Title: N-acetyllactosaminide beta-1,3-N-acetylglucosaminyltransferase 3 (B3gnt3) in Mus musculus

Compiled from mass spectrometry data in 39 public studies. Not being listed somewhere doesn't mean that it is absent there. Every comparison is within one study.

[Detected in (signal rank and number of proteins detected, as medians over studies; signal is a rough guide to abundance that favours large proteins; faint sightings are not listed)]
* intestinal epithelial cells — #610 of 7300 (1 study)
* distal colon — #560 of 6000 (1 study)
* proximal colon — #650 of 5900 (1 study)
* cecal submucosal edema — #580 of 2100 (1 study)
* colon epithelium (Mus musculus with Citrobacter rodentium) — #1000 of 6300 (1 study)
* intestinal crypts — #830 of 3800 (2 studies, 770 to 900)
* colon epithelial cells — #1100 of 5800 (4 studies, 600 to 1600)
* large intestine — #1400 of 7300 (1 study)
* gastric epithelial cells — #1100 of 4400 (1 study)
* ileum — #1400 of 6100 (1 study)
* colon enterocytes — #770 of 1500 (1 study)
* colon — #1300 of 3700 (10 studies, middle half 1000 to 1300)
* colon secretory progenitor cells — #760 of 1100 (1 study)
* small intestine epithelium — #1600 of 4900 (1 study)
* stomach — #2300 of 7700 (3 studies, 2000 to 5000)
* colon (Mus musculus with Citrobacter rodentium) — #1800 of 4700 (1 study)
* colon absorptive progenitor cells — #1100 of 1600 (1 study)
* small intestine — #2200 of 6000 (2 studies, 980 to 3500)
* intestine — #2400 of 6200 (2 studies, 2200 to 2700)
* Paneth cells (Mus musculus with Salmonella enterica) — #2700 of 4600 (1 study)
* hepatoma cells — #3700 of 8600 (1 study)
* cecum — #2600 of 4200 (1 study)
* Paneth cells — #2800 of 4600 (1 study)
* ML-1 cells — #3600 of 7000 (1 study)
* pancreatic cancer cells — #3700 of 7100 (1 study)
* MIN6 cells — #4200 of 8300 (1 study)
* small cell lung cancer cells — #3700 of 5700 (1 study)

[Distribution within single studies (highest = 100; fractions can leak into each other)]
* small intestine 100, large intestine 73, stomach 45
* fractions of 4T1 cells: motile vesicles 100, 2800 g pellet 26, blebbisomes 22, small extracellular vesicles 19, down to large extracellular vesicles 9

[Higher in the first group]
* wild-type C. rodentium-attached cells (6 dpi) vs uninfected [EpCAM+ colonic epithelial cells sorted from distal colon of C57BL/6 mice]: 1.9x (n=3)
* CRM12 C. rodentium-attached cells (6 dpi) vs uninfected [EpCAM+ colonic epithelial cells sorted from distal colon of C57BL/6 mice]: 1.8x (n=3)
* wild-type Citrobacter rodentium infection vs uninfected [intestinal epithelial cells isolated from the colon of mice]: 1.4x (n=2)

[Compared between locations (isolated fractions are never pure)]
* MoVes vs small EVs [extracellular vesicles from mouse 4T1 breast cancer cells]: 6x higher (n=3)
* MoVes vs large EVs [extracellular vesicles from mouse 4T1 breast cancer cells]: 9.5x higher (n=3)
* Lgr5-high cells vs Lgr5-low cells [Mus musculus]: 1.8x lower (n=12)